== Dmel\CG17660 (GH17801p) in Drosophila melanogaster ==

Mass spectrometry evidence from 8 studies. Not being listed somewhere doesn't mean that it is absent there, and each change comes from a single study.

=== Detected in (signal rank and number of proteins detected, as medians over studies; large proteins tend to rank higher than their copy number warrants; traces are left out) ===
• male accessory gland: #860 of 1500 (1 study)
• prepupa: #3400 of 6900 (1 study)
• larva: #3200 of 5000 (1 study)
• testis: #3500 of 5700 (1 study)
• head: #3600 of 5800 (2 studies, 3400 to 3800)

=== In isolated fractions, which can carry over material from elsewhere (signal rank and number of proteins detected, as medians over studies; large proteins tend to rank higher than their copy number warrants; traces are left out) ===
• S2 cells, lipid droplets: #530 of 4100 (1 study)

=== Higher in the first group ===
• POLγ exonuclease-deficient mtDNA mutator vs tamas wild-type control [whole third instar Drosophila melanogaster larvae]: 5.6-fold (n=4)

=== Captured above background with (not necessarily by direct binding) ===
• active TurboID-Rab2 Q65L vs inactive TurboID-Rab2 S20N [streptavidin pull-downs of biotinylated proteins from flies with pan-neuronal expression of TurboID-Rab2]: 3.5-fold (n=4)